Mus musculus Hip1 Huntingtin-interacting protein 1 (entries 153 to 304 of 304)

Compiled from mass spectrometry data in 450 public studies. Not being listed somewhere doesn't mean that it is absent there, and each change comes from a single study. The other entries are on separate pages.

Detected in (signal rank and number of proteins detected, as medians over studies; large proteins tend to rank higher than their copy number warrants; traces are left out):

* cardiomyocytes: rank 2600 of 5800 (2 studies, 1600 to 3600)
* BMA3.1A7 cells: rank 2600 of 5500 (1 study)
* Pfa1 embryonic fibroblasts: rank 1800 of 2800 (1 study)
* stomach: rank 3000 of 7700 (3 studies, 2100 to 4200)
* corpus callosum: rank 2500 of 5100 (2 studies, 2500 to 2600)
* intestine: rank 3100 of 7800 (2 studies, 2800 to 3400)
* retina: rank 2800 of 6100 (5 studies, 2000 to 4100)
* skeletal muscle: rank 2300 of 4200 (6 studies, 1500 to 3100)
* Neuro-2a cells: rank 3000 of 7200 (2 studies, 2500 to 3600)
* Pfa1 cells: rank 2300 of 4100 (1 study)
* dorsal root ganglion: rank 3200 of 7900 (3 studies, 750 to 3300)
* bone marrow monocytes: rank 2300 of 4100 (1 study)
* embryonic stem cells: rank 2600 of 5100 (22 studies, middle half 2300 to 3100)
* back skin: rank 2200 of 3600 (1 study)
* T cells: rank 3200 of 7400 (1 study)
* muscle-tendon junction: rank 2200 of 3400 (1 study)
* nucleus accumbens: rank 2700 of 5400 (1 study)
* testis: rank 3300 of 7800 (4 studies, 1300 to 5300)
* brown adipose tissue: rank 2800 of 5400 (4 studies, 560 to 4100)
* muscle: rank 2200 of 3500 (1 study)
* adipose tissue: rank 3100 of 6500 (1 study)
* AML cells: rank 2900 of 5600 (1 study)
* Th2 cells: rank 3300 of 7200 (2 studies, 2300 to 4300)
* spinal cord: rank 2300 of 3300 (3 studies, 1800 to 2800)
* pancreatic islets: rank 2900 of 5500 (1 study)
* kidney: rank 3100 of 5900 (16 studies, middle half 2400 to 3500)
* forebrain excitatory neurons: rank 2800 of 4700 (1 study)
* soleus muscle: rank 2900 of 5000 (3 studies, 2100 to 3300)
* skin fibroblasts: rank 3000 of 5400 (1 study)
* MIN6 cells: rank 3800 of 8300 (1 study)
* cortex: rank 3400 of 6700 (1 study)
* liver: rank 3200 of 5800 (26 studies, middle half 2400 to 3400)
* right ventricle: rank 3000 of 4900 (3 studies, 1900 to 3000)
* small intestine: rank 3100 of 5200 (1 study)
* blood progenitor cells: rank 4000 of 8300 (1 study)
* large intestine: rank 3700 of 7300 (1 study)
* round spermatids: rank 3700 of 7000 (1 study)
* left ventricle: rank 3100 of 4900 (4 studies, 1800 to 3500)
* colon (Mus musculus with Citrobacter rodentium): rank 3200 of 4700 (1 study)
* mammary xenograft tumor (Homo sapiens with Mus musculus): rank 4300 of 8100 (1 study)
* cultured microglia: rank 4000 of 7000 (1 study)
* bone marrow inflammatory monocytes: rank 4100 of 6700 (1 study)
* hypothalamus: rank 4100 of 6700 (4 studies, 3400 to 4700)
* E0771 cells: rank 4100 of 6000 (1 study)
* pluripotent stem cells: rank 4800 of 7000 (1 study)
* CD4+ T cells: rank 4900 of 7400 (2 studies)
* pancreas: rank 5500 of 7900 (1 study)

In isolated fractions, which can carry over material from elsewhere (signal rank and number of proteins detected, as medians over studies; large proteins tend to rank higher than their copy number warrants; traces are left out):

* macrophages, ribosomes: rank 54 of 1400 (1 study)
* bone marrow-derived dendritic cells, phagosomes: rank 260 of 2300 (1 study)
* small intestinal epithelial cells, membranes: rank 470 of 6400 (1 study)
* C2C12 cells, nucleus: rank 450 of 5800 (1 study)
* spinal cord, insoluble fraction: rank 460 of 3800 (1 study)
* cerebral cortex, synaptoneurosomes: rank 790 of 8600 (1 study)
* bone marrow-derived macrophages, phagosomes: rank 390 of 2100 (1 study)
* mesothelial cells, membranes: rank 720 of 6000 (1 study)
* GT1-7 cells, mitochondria: rank 570 of 3400 (1 study)
* brain microvessels, microvascular fragments: rank 1000 of 9100 (1 study)
* GT1-7 cells, light organelle pellet: rank 700 of 3500 (1 study)
* embryonic stem cells, nuclear extract: rank 640 of 2700 (1 study)
* heart, membranes: rank 970 of 4900 (1 study)
* brain, membranes: rank 940 of 4300 (2 studies, 860 to 1000)
* heart left ventricle, soluble fraction: rank 930 of 3800 (1 study)
* cerebral cortex, synaptosomes: rank 1000 of 4800 (1 study)
* brown adipocytes, mitochondria: rank 890 of 3200 (1 study)
* hippocampus, synaptosomes: rank 1100 of 4800 (1 study)
* small intestinal epithelial cells, cytosol: rank 1100 of 4900 (1 study)
* epiblast stem cells, chromatin: rank 1000 of 4000 (1 study)
* brain and spinal cord, myelin: rank 1100 of 4400 (1 study)
* pancreas, soluble fraction: rank 1100 of 4000 (1 study)
* gonadal white adipocytes, culture medium: rank 1500 of 6900 (1 study)
* early differentiated embryonic stem cells, chromatin: rank 1200 of 4200 (1 study)
* cortical neuron neurites, neurites: rank 1400 of 4500 (1 study)
* lung, nuclear extract: rank 1800 of 7400 (1 study)
* cortical neuron soma, soma: rank 1600 of 5800 (1 study)
* bone marrow, cytoplasm: rank 2100 of 7300 (1 study)
* bone marrow, membranes: rank 2300 of 8500 (1 study)
* embryonic stem cells, chromatin: rank 2300 of 7900 (1 study)

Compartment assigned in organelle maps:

* plasma membrane (UniProt gives cytoplasm and nucleus): cortical neurons

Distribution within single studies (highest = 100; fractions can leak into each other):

* brain 100, kidney 59, liver 54
* BV-2 cells 100, cultured microglia 27, microglia 21
* lung 100, spleen 72, subcutaneous white adipose tissue 48, gonadal adipose tissue 39, down to liver 19

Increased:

* LPS + IL-4 stimulation vs naive [primary B cells from mouse lymph nodes, activated in culture]: 18x (n=3)
* blastocyst vs full-grown oocyte [blastocysts from C57BL/6J female x PWK/PhJ male mice, cultured in vitro from 8-cell embryos vs full-grown oocytes of C57BL/6J female mice]: 31x (n=2)
* CD3/CD28 activation for 48 h vs non-stimulated, empty vector [primary CD4+ T cells from mice transduced with an empty vector]: 1.9x (n=4)
* EGF + bFGF vs bFGF alone (10-day culture) [astrocytes cultured from postnatal cerebral cortex of C57BL/6J mice]: 2.5x (n=4)
* treated vs untreated [distal colon of mice]: 1.9x (n=8)
* 48 h of epiblast-like cell induction vs untreated [mouse embryonic stem cells (E14TG2a) differentiated towards epiblast-like cells]: 1.5x (n=4)
* 72 h of epiblast-like cell induction vs untreated [mouse embryonic stem cells (E14TG2a) differentiated towards epiblast-like cells]: 1.9x (n=4)
* 2i + LIF medium vs serum + LIF medium [46C mouse embryonic stem cells]: 2x (n=2)
* AAV wild-type Rbm20 vs PBS, in wild-type mice [hearts of mice]: 1.4x (n=4)
* Rbm20 R636Q knock-in vs wild type [NP-40 soluble fraction of left ventricles of 14-17 week old mice]: 1.3x (n=6)
* AML1-ETO-driven vs MLL-AF9-driven leukemia [leukemia stem cell-enriched GFP+Kit+ bone marrow cells from mice transplanted with LSK cells transduced with an oncogene]: 5.2x (n=4)
* Slc6a6 (TauT) knockout vs wild type [Lin-negative leukemia stem cells sorted from spleens of leukemic mice]: 2.1x (n=5)
* CCl4 vs olive oil control [liver of male C57BL/6 mice]: 1.3x (n=3)
* hepatocyte-specific Atg7 knockout vs control [cytoplasmic fraction of livers from 3-month-old C57BL/6 mice]: 5.8x
* APP NL-G-F knock-in vs wild type, 12 months old [CD11b-positive microglia isolated from cerebrum of mice]: 1.8x (n=3)
* 8F mini-oocytes (day 21) vs in vivo fully grown oocytes [oocyte-like cells (mini-oocytes) induced in culture from mouse embryonic stem cells vs fully grown oocytes collected from ovaries of mice]: 3.8x (n=3)
* treated vs untreated [proximal colon of mice]: 1.6x (n=8)
* old vs young [back skin of mice]: 1.5x (n=4)

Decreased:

* high-fat diet vs normal chow diet [aorta arch of adult male Ldlr-/- mice]: 1.5x (n=5)
* rapamycin vs no rapamycin, both with anti-IgM + anti-CD40 + IL-4 [primary B cells from mouse lymph nodes, activated in culture]: 12x (n=3)
* TLR9 ligand added vs none, in wild-type B cells stimulated with anti-IgM and anti-CD40 [splenic CD23+ B cells from mice, purified and stimulated in vitro]: 2.3x (n=4)
* TLR9 ligand added vs none, in Rock1 knockout B cells stimulated with anti-IgM and anti-CD40 [splenic CD23+ B cells from mice, purified and stimulated in vitro]: 2.3x (n=4)
* anti-IgM + anti-CD40 + IL-4 (40 h) vs naive [B cells purified from lymph nodes of adult C57BL/6 mice]: 1.6x (n=3)
* quizartinib (24 h) vs untreated [mouse Ba/F3 cells expressing FLT3-ITD with the insertion in the juxtamembrane domain]: 3.2x (n=4)
* midostaurin (100 nM, 24 h) vs untreated [subcellular fractions of mouse Ba/F3 cells expressing FLT3-ITD in the juxtamembrane domain]: 2.7x (n=3)
* FOXO inhibitor vs none, both under mTOR inhibitor for 2 days [single pre-implantation mouse embryos]: 1.5x (n=5)
* FOXO inhibitor vs none, both under mTOR inhibitor for 5 days [single pre-implantation mouse embryos]: 1.7x (n=4)
* 4 weeks vs 1 week of age [brain of C57BL/6J mice]: 1.7x (n=9)
* sorafenib vs DMSO [C2C12 mouse myotubes]: 1.8x (n=3)
* Usp30 knockout vs wild type, IL-2 maintained [in vitro activated cytotoxic T lymphocytes from mouse, maintained in IL-2]: 2x (n=4)
* Usp30 knockout vs wild type, both restimulated with anti-CD3 for 4.5 h [in vitro activated cytotoxic T lymphocytes from mouse, maintained in IL-2]: 2x (n=4)
* Usp30 knockout vs wild type, both restimulated with anti-CD3 for 4.5 h plus cycloheximide [in vitro activated cytotoxic T lymphocytes from mouse, maintained in IL-2]: 2x (n=4)
* CHIR99021 only (PD0325901 withdrawn) for 1 day vs 2iL [mouse E14Tg2a embryonic stem cells]: 1.7x (n=3)
* CHIR99021 only (PD0325901 withdrawn) for 3 days vs 2iL [mouse E14Tg2a embryonic stem cells]: 2.1x (n=3)
* 8 weeks high-fat diet vs 8 weeks regular chow [epididymal visceral white adipose tissue of mice]: 2.7x (n=5)
* 4 weeks high-fat diet then 4 weeks chow vs 8 weeks regular chow [epididymal visceral white adipose tissue of mice]: 2.3x (n=5)
* LPS (24 h) vs untreated, in wild type cells [immortalized adult-derived mouse microglial (IMG) cells]: 1.7x (n=3)
* LPS (24 h) vs untreated, in Kdm5b knockout cells [immortalized adult-derived mouse microglial (IMG) cells]: 1.7x (n=3)
* Pam3CSK4 priming then transfected Kdo2-lipid A vs untreated [immortalized bone-marrow-derived macrophages from mice]: 1.8x (n=3)
* LPS (24 h) vs untreated, in MARCKS knockout cells [immortalized mouse macrophages with CRISPR MARCKS knockout]: 1.5x (n=3)
* Mycobacterium tuberculosis infection (MOI 5, 24 h) vs uninfected [J774.2 mouse macrophage cells]: 1.5x (n=3)
* 4 weeks vs 1 week of age [kidney of C57BL/6J mice]: 1.8x (n=10)
* 4 weeks vs 1 week of age [liver of C57BL/6J mice]: 1.6x (n=10)
* CpG vs mock [MutuDC dendritic cell line from mouse]: 1.6x (n=3)
* E15.5 vs E14 [neocortex lysate of CD-1 mice]: 2.4x (n=3)
* Mettl9 knockout vs wild type [neural stem cells differentiated in culture from mouse E14 embryonic stem cells]: 1.6x (n=3)
* cycloheximide vs control [mouse NIH/3T3 fibroblasts]: 1.6x (n=4)
* Erk1 R84S vs wild-type Erk1, day 3 [NIH3T3 mouse fibroblast stable clones expressing human Erk1]: 1.7x (n=3)
* early pachytene vs zygotene spermatocytes [sorted male germ cells from mouse testis]: 1.7x (n=3)
* cold (5 °C) vs thermoneutral (30 °C), 3 weeks [subcutaneous white adipose tissue of male C57BL/6J mice]: 1.6x (n=5)

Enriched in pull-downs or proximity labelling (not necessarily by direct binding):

* AP-2 alpha immunoprecipitation vs control IgG immunoprecipitation [anti-AP-2 alpha and control IgG immunoprecipitates from cerebellum of 8-week-old wild-type mice]: quantified only in AP-2 alpha IP (n=4)
* AP-2α pull-down vs control IgG [anti-AP-2α pull-downs from embryonic mouse telencephalon (cortex) lysates vs anti-IgG pull-downs from embryonic mouse telencephalon (cortex) lysates]: quantified only in AP-2α pull-down (n=5)

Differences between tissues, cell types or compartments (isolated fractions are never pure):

* MoVes vs large EVs [extracellular vesicles from mouse 4T1 breast cancer cells]: 3.4x lower (n=3)
* CD11b-high vs CD11b-low precursors, both from control mice [Mus musculus bone marrow monocytes]: 1.5x higher (n=4)
* isolated brain endothelial cells vs full brain tissue [Mus musculus]: 7x higher (n=4)
* BFP-positive vs reporter-negative cells [FACS-sorted cells from mouse embryonic stem cell-derived gastruloids]: 4x lower (n=3)
* RFP-positive vs reporter-negative cells [FACS-sorted cells from mouse embryonic stem cell-derived gastruloids]: 1.8x lower (n=3)
* kidney vs brain [Mus musculus]: 1.7x lower (n=2)
* liver vs brain [Mus musculus]: 1.9x lower (n=2)
* liver vs brain [Mus musculus]: 1.7x lower (n=2)
* lung vs liver, ZT7 [Mus musculus nuclear extract]: 4.7x higher (n=3)
* lung vs liver, ZT10 [Mus musculus nuclear extract]: 6.8x higher (n=3)
* nucleus vs whole cell input [mouse neural stem cells]: 1.6x higher (n=4)
* podocytes vs endothelial cells [Mus musculus]: 1.8x lower (n=5)
* tendon vs central muscle [soleus muscle of mice, dissected into parts]: 3.1x higher (n=4)
* tendon vs muscle-tendon junction [soleus muscle of mice, dissected into parts]: 1.9x higher (n=4)

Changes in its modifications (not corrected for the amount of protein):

* S320 phosphorylation (Q8VD75): insulin (100 nM, 10 min) vs no insulin, in TNF-treated cells [mouse 3T3-L1 adipocytes differentiated in culture]: 9.2x higher (n=4)
* S320 phosphorylation (Q8VD75): chronic insulin vs untreated, both insulin-stimulated [mouse 3T3-L1 adipocytes differentiated in culture]: 3.8x lower (n=4)
* S320 phosphorylation (Q8VD75): TNF vs untreated, both insulin-stimulated [mouse 3T3-L1 adipocytes differentiated in culture]: 6.1x lower (n=4)
* S320 phosphorylation (Q8VD75): TrkC D240A;D242A knock-in vs wild type [cortex of 4-6 week-old mice]: 1.5x lower (n=4)